FA 15:0

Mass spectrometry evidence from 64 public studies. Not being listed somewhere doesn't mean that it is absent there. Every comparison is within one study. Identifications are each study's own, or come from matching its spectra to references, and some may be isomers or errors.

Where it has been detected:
  blood plasma (Homo sapiens) [15 studies]
  blood serum (Mus musculus) [6 studies]
  blood serum (Homo sapiens) [5 studies]
  blood plasma (Mus musculus) [4 studies]
  feces (Mus musculus) [3 studies]
  blood plasma (Rattus norvegicus) [3 studies]
  skeletal muscle (Bos taurus) [2 studies]
  basal ganglia (Mus musculus) [2 studies]
  cerebellum (Mus musculus) [2 studies]
  cerebral cortex (Mus musculus) [2 studies]
  hippocampus (Mus musculus) [2 studies]
  hypothalamus (Mus musculus) [2 studies]
  medulla (Mus musculus) [2 studies]
  midbrain (Mus musculus) [2 studies]
  olfactory bulb (Mus musculus) [2 studies]
  pons (Mus musculus) [2 studies]
  thalamus (Mus musculus) [2 studies]
  colon contents (Mus musculus) [2 studies]
  cecal contents (Mus musculus) [2 studies]
  milk (Bos taurus) [1 study]
  HEK293 cells (Homo sapiens) [1 study]
  liver (Homo sapiens) [1 study]
  urine (Homo sapiens) [1 study]
  iPSC-derived cardiomyocytes (Homo sapiens) [1 study]
  left ventricle (Homo sapiens) [1 study]
  feces (Homo sapiens) [1 study]
  umbilical cord blood plasma (Homo sapiens) [1 study]
  blood (Homo sapiens) [1 study]
  mammary epithelial stem-like cells (Homo sapiens) [1 study]
  liver (Macaca fascicularis) [1 study]
  blood serum (Macaca fascicularis) [1 study]
  hepatic portal vein serum (Macaca fascicularis) [1 study]
  brain (Mesocricetus auratus) [1 study]
  heart (Mus musculus) [1 study]
  adrenal gland (Mus musculus) [1 study]
  brown adipose tissue (Mus musculus) [1 study]
  ear skin (Mus musculus) [1 study]
  kidney (Mus musculus) [1 study]
  small intestine (Mus musculus) [1 study]
  white adipose tissue (Mus musculus) [1 study]
  liver (Mus musculus) [1 study]
  bone marrow-derived macrophages (Mus musculus) [1 study]
  small intestine contents (Mus musculus) [1 study]
  lung airways (Mus musculus) [1 study]
  cecum (Mus musculus with Escherichia coli) [1 study]
  cecum (Mus musculus) [1 study]
  blood serum (Mus musculus with Toxoplasma gondii) [1 study]
  lung (Mus musculus) [1 study]
  lung (Mus musculus with Mycobacterium tuberculosis) [1 study]
  colon mucosa (Mus musculus) [1 study]
  stomach contents (Mus musculus) [1 study]
  proximal small intestine contents (Mus musculus) [1 study]
  mid small intestine contents (Mus musculus) [1 study]
  distal small intestine contents (Mus musculus) [1 study]
  heart ventricle (Mus musculus) [1 study]
  extensor digitorum longus muscle (Mus musculus) [1 study]
  soleus muscle (Mus musculus) [1 study]
  spleen (Myotis lucifugus) [1 study]
  spleen (Myotis lucifugus with Pseudogymnoascus destructans) [1 study]
  white adipose tissue (Myotis lucifugus) [1 study]
  rumen fluid (Ovis aries) [1 study]
  liver (Rattus norvegicus) [1 study]
  brown adipose tissue (Rattus norvegicus) [1 study]
  white adipose tissue (Rattus norvegicus) [1 study]
  heart (Rattus norvegicus) [1 study]

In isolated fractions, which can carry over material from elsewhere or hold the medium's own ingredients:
  culture medium (Cricetulus griseus) [1 study]
  kidney cortex, mitochondria (Rattus norvegicus) [1 study]

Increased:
  bone marrow-derived macrophages from male C57BL/6J mice | TLR4 ligand (48 h) vs untreated | 1.8x (n=4)
  bone marrow-derived macrophages from male C57BL/6J mice | TLR2 ligand (48 h) vs no ligand, both preloaded with acetylated LDL | 1.6x (n=4)
  bone marrow-derived macrophages from male C57BL/6J mice | TLR4 ligand (48 h) vs no ligand, both preloaded with acetylated LDL | 1.6x (n=4)
  bone marrow-derived macrophages differentiated in culture from C57BL/6J mice | TLR3 ligand (24 h) vs untreated | 1.7x (n=4)
  bone marrow-derived macrophages differentiated in culture from C57BL/6J mice | TLR4 ligand (24 h) vs untreated | 1.6x (n=4)
  bone marrow-derived macrophages differentiated in culture from C57BL/6J mice | TLR7 ligand (24 h) vs untreated | 1.7x (n=4)
  bone marrow-derived macrophages differentiated in culture from C57BL/6J mice | TLR9 ligand (24 h) vs untreated | 1.9x (n=4); this study has 4 more such comparisons
  bone marrow-derived macrophages from C57BL/6J mice | TLR2 ligand (48 h) vs untreated, wild type | 1.6x (n=4)
  bone marrow-derived macrophages from C57BL/6J mice | TLR3 ligand (48 h) vs untreated, wild type | 2.1x (n=3)
  bone marrow-derived macrophages from C57BL/6J mice | TLR4 ligand (48 h) vs untreated, wild type | 1.7x (n=4)
  bone marrow-derived macrophages from C57BL/6J mice | TLR2 ligand (48 h) vs untreated | 1.9x (n=4)
  bone marrow-derived macrophages from C57BL/6J mice | TLR3 ligand (48 h) vs untreated | 2.3x (n=4)
  bone marrow-derived macrophages from C57BL/6J mice | TLR4 ligand (48 h) vs untreated | 2.2x (n=4)
  bone marrow-derived macrophages from C57BL/6J mice | TLR7 ligand (48 h) vs untreated | 2.3x (n=4); this study has 2 more such comparisons
  bone marrow-derived macrophages from C57BL/6J mice, wild-type | interferon-beta vs untreated | 1.7x (n=4)
  bone marrow-derived macrophages from C57BL/6J mice, wild-type | interferon-gamma vs untreated | 1.6x (n=4)
  bone marrow-derived macrophages from C57BL/6J mice, wild-type | TLR3 ligand vs untreated | 2.1x (n=4)
  bone marrow-derived macrophages from C57BL/6J mice, wild-type | TLR4 ligand vs untreated | 1.7x (n=4)
  bone marrow-derived macrophages from C57BL/6J mice, wild-type | TLR4 ligand plus interferon-gamma vs untreated | 2x (n=4)
  caecal contents of adult male conventional C57BL/6J mice | restraint stress (collected immediately) vs naive | 3.3x (n=7)
  lung of adult female BALB/c mice | 4 weeks after Mycobacterium tuberculosis infection vs uninfected | 1.7x (n=6)
  lung of adult female BALB/c mice | 12 weeks after Mycobacterium tuberculosis infection vs uninfected | 1.6x (n=5)
  cooked pectoralis profundus muscle of Black Angus cattle | pasture-finished vs grain-finished | 7.1x (n=18)
  longissimus dorsi muscle (ribeye) of Black Angus cattle | grass-fed (pasture-finished) vs grain-fed | 2.6x (n=8)

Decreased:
  luminal contents of the cecum of C57BL/6 mice | amoxicillin vs vehicle | 4x (n=6)
  luminal contents of the colon of C57BL/6 mice | amoxicillin vs vehicle | 2.7x (n=5)
  luminal contents of the distal small intestine of C57BL/6 mice | amoxicillin vs vehicle | 3.5x (n=6)
  feces of female C57BL/6J mice bearing subcutaneous tumors | high-cellulose purified diet vs low-fiber purified diet, both with anti-PD-1 | 2.1x (n=6)
  luminal contents of the mid small intestine of C57BL/6 mice | amoxicillin vs vehicle | 2.1x (n=6)